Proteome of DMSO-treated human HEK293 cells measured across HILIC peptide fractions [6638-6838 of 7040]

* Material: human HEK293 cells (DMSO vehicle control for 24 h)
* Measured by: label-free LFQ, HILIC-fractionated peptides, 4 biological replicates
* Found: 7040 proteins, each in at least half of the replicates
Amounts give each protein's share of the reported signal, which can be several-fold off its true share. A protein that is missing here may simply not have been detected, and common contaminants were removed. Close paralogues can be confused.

Gene name	Protein name	Share (ppm)	Found in
TPBG	Trophoblast glycoprotein	2.6	4/4
FZD6	Frizzled-6	2.6	2/4
ATF3	Cyclic AMP-dependent transcription factor ATF-3	2.6	2/4
MYO5B	Unconventional myosin-Vb	2.6	2/4
FBXW5	F-box/WD repeat-containing protein 5	2.6	2/4
CREM	cAMP-responsive element modulator	2.6	2/4
FIG4	Polyphosphoinositide phosphatase	2.6	3/4
GON4L	GON-4-like protein	2.5	2/4
UBE3B	Ubiquitin-protein ligase E3B	2.5	2/4
LRP4	Low-density lipoprotein receptor-related protein 4	2.5	2/4
TERF1	Telomeric repeat-binding factor 1	2.5	2/4
BRMS1	Breast cancer metastasis-suppressor 1	2.5	2/4
STRADA	STE20-related kinase adapter protein alpha	2.5	2/4
MSANTD7	Myb/SANT-like DNA-binding domain-containing protein 7	2.5	2/4
SAT2	Thialysine N-epsilon-acetyltransferase	2.5	2/4
CENPX	Centromere protein X	2.5	2/4
KIAA1549	UPF0606 protein KIAA1549	2.5	3/4
MINDY1	Ubiquitin carboxyl-terminal hydrolase MINDY-1	2.5	2/4
RASSF1	Ras association domain-containing protein 1	2.5	2/4
PYROXD1	Pyridine nucleotide-disulfide oxidoreductase domain-containing protein 1	2.5	2/4
NFATC3	Nuclear factor of activated T-cells, cytoplasmic 3	2.5	2/4
PNPLA8	Calcium-independent phospholipase A2-gamma	2.5	2/4
DUSP9	Dual specificity protein phosphatase 9	2.5	2/4
ANO10	Anoctamin-10	2.5	2/4
MBTD1	MBT domain-containing protein 1	2.5	2/4
CALCOCO1	Calcium-binding and coiled-coil domain-containing protein 1	2.5	2/4
RAD17	Cell cycle checkpoint protein RAD17	2.5	2/4
GNG10	Guanine nucleotide-binding protein G(I)/G(S)/G(O) subunit gamma-10	2.5	2/4
CIBAR1	CBY1-interacting BAR domain-containing protein 1	2.4	2/4
ZFYVE27	Protrudin	2.4	2/4
SCAI	Protein SCAI	2.4	2/4
CSNK1G2	Casein kinase I isoform gamma-2	2.4	2/4
CORO2A	Coronin-2A	2.4	2/4
EPHA4	Ephrin type-A receptor 4	2.4	2/4
EVL	Ena/VASP-like protein	2.4	2/4
RHBDF2	Inactive rhomboid protein 2	2.4	2/4
PIP4P2	Type 2 phosphatidylinositol 4,5-bisphosphate 4-phosphatase	2.4	2/4
EVI5L	EVI5-like protein	2.4	2/4
SYNM	Synemin	2.4	2/4
SMIM13	Small integral membrane protein 13	2.4	2/4
FADS2	Acyl-CoA 6-desaturase	2.4	2/4
ZKSCAN8	Zinc finger protein with KRAB and SCAN domains 8	2.4	2/4
UBE3D	E3 ubiquitin-protein ligase E3D	2.4	2/4
SLC38A10	Solute carrier family 38 member 10	2.4	2/4
SEC14L2	SEC14-like protein 2	2.4	2/4
CLTCL1	Clathrin heavy chain 2	2.4	2/4
PDE8A	High affinity cAMP-specific and IBMX-insensitive 3',5'-cyclic phosphodiesterase 8A	2.4	2/4
MEGF8	Multiple epidermal growth factor-like domains protein 8	2.4	2/4
BARGIN	Bargin	2.4	2/4
GXYLT1	Glucoside xylosyltransferase 1	2.3	2/4
ADAT1	tRNA-specific adenosine deaminase 1	2.3	2/4
GPRC5A	Retinoic acid-induced protein 3	2.3	2/4
KIAA0753	Protein moonraker	2.3	2/4
LRFN1	Leucine-rich repeat and fibronectin type III domain-containing protein 1	2.3	3/4
SMG5	Nonsense-mediated mRNA decay factor SMG5	2.3	4/4
TTC39C	Tetratricopeptide repeat protein 39C	2.3	2/4
DYNLT3	Dynein light chain Tctex-type 3	2.3	2/4
ZC4H2	Zinc finger C4H2 domain-containing protein	2.3	2/4
MBD4	Methyl-CpG-binding domain protein 4	2.3	2/4
CRYBG1	Beta/gamma crystallin domain-containing protein 1	2.3	2/4
HABP4	Intracellular hyaluronan-binding protein 4	2.3	2/4
MANBA	Beta-mannosidase	2.3	2/4
UNC93B1	Protein unc-93 homolog B1	2.3	3/4
TMEM164	Transmembrane protein 164	2.3	2/4
CYP20A1	Cytochrome P450 20A1	2.3	2/4
RAD51	DNA repair protein RAD51 homolog 1	2.3	4/4
ZNF518B	Zinc finger protein 518B	2.3	2/4
PSMC3IP	Homologous-pairing protein 2 homolog	2.3	2/4
MKRN1	E3 ubiquitin-protein ligase makorin-1	2.3	2/4
MTSS2	Protein MTSS 2	2.3	2/4
EDEM3	ER degradation-enhancing alpha-mannosidase-like protein 3	2.3	2/4
MSL3	MSL complex subunit 3	2.3	2/4
SP100	Nuclear autoantigen Sp-100	2.3	2/4
TUB	Tubby protein homolog	2.3	2/4
PASK	PAS domain-containing serine/threonine-protein kinase	2.3	3/4
TBC1D12	TBC1 domain family member 12	2.3	2/4
PMM1	Phosphomannomutase 1	2.3	2/4
PPM1L	Protein phosphatase 1L	2.3	2/4
CCHCR1	Coiled-coil alpha-helical rod protein 1	2.3	2/4
DPAGT1	UDP-N-acetylglucosamine--dolichyl-phosphate N-acetylglucosaminephosphotransferase	2.3	2/4
TPRG1L	Tumor protein p63-regulated gene 1-like protein	2.2	2/4
AGFG2	Arf-GAP domain and FG repeat-containing protein 2	2.2	2/4
NADSYN1	Glutamine-dependent NAD(+) synthetase	2.2	4/4
CMIP	C-Maf-inducing protein	2.2	2/4
ZBTB24	Zinc finger and BTB domain-containing protein 24	2.2	2/4
WDR73	Integrator complex assembly factor WDR73	2.2	2/4
SORBS2	Sorbin and SH3 domain-containing protein 2	2.2	2/4
MEOX2	Homeobox protein MOX-2	2.2	2/4
CLP1	Polyribonucleotide 5'-hydroxyl-kinase Clp1	2.2	2/4
SNX29	Sorting nexin-29	2.2	3/4
GMIP	GEM-interacting protein	2.2	3/4
LRIG1	Leucine-rich repeats and immunoglobulin-like domains protein 1	2.2	2/4
ADCY3	Adenylate cyclase type 3	2.2	2/4
CENPP	Centromere protein P	2.2	2/4
KAT14	Cysteine-rich protein 2-binding protein	2.2	2/4
FBXO46	F-box only protein 46	2.2	2/4
GGNBP2	Gametogenetin-binding protein 2	2.2	2/4
SLC25A40	Mitochondrial glutathione transporter SLC25A40	2.2	2/4
GPRIN1	G protein-regulated inducer of neurite outgrowth 1	2.2	2/4
SETD1B	Histone-lysine N-methyltransferase SETD1B	2.2	2/4
NCOA4	Nuclear receptor coactivator 4	2.2	2/4
ST7	Suppressor of tumorigenicity 7 protein	2.2	2/4
RBMS2	RNA-binding motif, single-stranded-interacting protein 2	2.2	2/4
ZNF91	Zinc finger protein 91	2.2	2/4
FAM210A	Protein FAM210A	2.2	3/4
DYNC2I1	Cytoplasmic dynein 2 intermediate chain 1	2.2	2/4
ZZZ3	ZZ-type zinc finger-containing protein 3	2.2	3/4
FEM1A	Protein fem-1 homolog A	2.2	2/4
ZNF142	Zinc finger protein 142	2.1	2/4
CHDH	Choline dehydrogenase, mitochondrial	2.1	2/4
ARVCF	Splicing regulator ARVCF	2.1	3/4
KDELR1	ER lumen protein-retaining receptor 1	2.1	2/4
ZNF772	Zinc finger protein 772	2.1	2/4
KMT5A	N-lysine methyltransferase KMT5A	2.1	2/4
YIPF1	Protein YIPF1	2.1	2/4
ARHGAP29	Rho GTPase-activating protein 29	2.1	2/4
R3HDM2	R3H domain-containing protein 2	2.1	2/4
NATD1	Protein NATD1	2.1	2/4
IRS1	Insulin receptor substrate 1	2.1	2/4
C16orf87	UPF0547 protein C16orf87	2.1	2/4
CERS1	Ceramide synthase 1	2.1	2/4
PRKCZ	Protein kinase C zeta type	2.1	2/4
CHPF	Chondroitin sulfate synthase 2	2.1	2/4
COL6A1	Collagen alpha-1(VI) chain	2.1	2/4
PLXNA3	Plexin-A3	2.1	2/4
STK35	Serine/threonine-protein kinase 35	2.1	2/4
STARD3NL	STARD3 N-terminal-like protein	2.1	2/4
SLC18B1	MFS-type transporter SLC18B1	2.1	2/4
SPINT2	Kunitz-type protease inhibitor 2	2.1	2/4
CELSR2	Cadherin EGF LAG seven-pass G-type receptor 2	2.1	2/4
IFT57	Intraflagellar transport protein 57 homolog	2.1	2/4
DDX12P	Putative ATP-dependent DNA helicase DDX12	2	2/4
SORL1	Sortilin-related receptor	2	2/4
MTMR10	Myotubularin-related protein 10	2	2/4
ASF1B	Histone chaperone ASF1B	2	2/4
ABTB2	Ankyrin repeat and BTB/POZ domain-containing protein 2	2	2/4
SESN3	Sestrin-3	2	2/4
SREBF1	Sterol regulatory element-binding protein 1	2	2/4
AMD1	S-adenosylmethionine decarboxylase proenzyme	2	2/4
COX18	Cytochrome c oxidase assembly protein COX18, mitochondrial	2	2/4
HERPUD1	Homocysteine-responsive endoplasmic reticulum-resident ubiquitin-like domain member 1 protein	2	2/4
MARK4	MAP/microtubule affinity-regulating kinase 4	2	2/4
TATDN3	Deoxyribonuclease TATDN3	2	2/4
MAPKAPK3	MAP kinase-activated protein kinase 3	2	2/4
SERPINF1	Pigment epithelium-derived factor	2	2/4
PPP1R16A	Protein phosphatase 1 regulatory subunit 16A	2	2/4
SESTD1	SEC14 domain and spectrin repeat-containing protein 1	2	2/4
NOS1AP	Carboxyl-terminal PDZ ligand of neuronal nitric oxide synthase protein	2	2/4
MARCHF7	E3 ubiquitin-protein ligase MARCHF7	1.9	2/4
CYLD	Ubiquitin carboxyl-terminal hydrolase CYLD	1.9	2/4
GARRE1	Granule associated Rac and RHOG effector protein 1	1.9	2/4
TBX18	T-box transcription factor TBX18	1.9	2/4
LACTB	Serine beta-lactamase-like protein LACTB, mitochondrial	1.9	2/4
REX1BD	Required for excision 1-B domain-containing protein	1.9	2/4
MGAT5	Alpha-1,6-mannosylglycoprotein 6-beta-N-acetylglucosaminyltransferase A	1.9	2/4
NAA80	N-alpha-acetyltransferase 80	1.9	2/4
AMER1	APC membrane recruitment protein 1	1.9	2/4
MYD88	Myeloid differentiation primary response protein MyD88	1.9	4/4
ZDHHC20	Palmitoyltransferase ZDHHC20	1.9	2/4
LENG9	Leukocyte receptor cluster member 9	1.9	2/4
REXO1	RNA exonuclease 1 homolog	1.9	2/4
HYCC2	Hyccin 2	1.9	2/4
ZNF100	Zinc finger protein 100	1.9	2/4
DNAAF2	Protein kintoun	1.9	2/4
ZNF696	Zinc finger protein 696	1.9	2/4
JMJD4	2-oxoglutarate and iron-dependent oxygenase JMJD4	1.8	3/4
STK11	Serine/threonine-protein kinase STK11	1.8	2/4
HJURP	Holliday junction recognition protein	1.8	2/4
NKX6-1/NKX6-2	Homeobox protein Nkx-6.1	1.8	2/4
LIN37	Protein lin-37 homolog	1.8	3/4
GLS2	Glutaminase liver isoform, mitochondrial	1.8	2/4
EPHB4	Ephrin type-B receptor 4	1.8	3/4
METTL25	Probable methyltransferase-like protein 25	1.8	2/4
DOCK6	Dedicator of cytokinesis protein 6	1.8	3/4
INTS15	Integrator complex subunit 15	1.8	2/4
SSH2	Protein phosphatase Slingshot homolog 2	1.8	3/4
SPATA2L	Spermatogenesis-associated protein 2-like protein	1.8	2/4
GPCPD1	Glycerophosphocholine phosphodiesterase GPCPD1	1.8	2/4
ZFYVE1	Zinc finger FYVE domain-containing protein 1	1.8	2/4
PUS10	tRNA pseudouridine synthase Pus10	1.7	2/4
RUNDC1	RUN domain-containing protein 1	1.7	2/4
TFE3	Transcription factor E3	1.7	2/4
DGKE	Diacylglycerol kinase epsilon	1.7	2/4
SYVN1	E3 ubiquitin-protein ligase synoviolin	1.7	2/4
USP46	Ubiquitin carboxyl-terminal hydrolase 46	1.7	2/4
MARCHF6	E3 ubiquitin-protein ligase MARCHF6	1.7	2/4
C7orf25	UPF0415 protein C7orf25	1.7	2/4
SIRPA/SIRPB1	Tyrosine-protein phosphatase non-receptor type substrate 1	1.7	2/4
PPM1D	Protein phosphatase 1D	1.7	2/4
TBX3	T-box transcription factor TBX3	1.7	2/4
BBS9	Protein PTHB1	1.7	2/4
EID2	EP300-interacting inhibitor of differentiation 2	1.7	2/4
HDAC8	Histone deacetylase 8	1.7	2/4
EPHB2	Ephrin type-B receptor 2	1.7	2/4
SVIP	Small VCP/p97-interacting protein	1.7	2/4
ADNP2	Activity-dependent neuroprotector homeobox protein 2	1.7	2/4
FIZ1	Flt3-interacting zinc finger protein 1	1.6	2/4
PLCD3	1-phosphatidylinositol 4,5-bisphosphate phosphodiesterase delta-3	1.6	2/4
TMEM168	Transmembrane protein 168	1.6	2/4
PHYH	Phytanoyl-CoA dioxygenase, peroxisomal	1.6	2/4
HPSE	Heparanase	1.6	2/4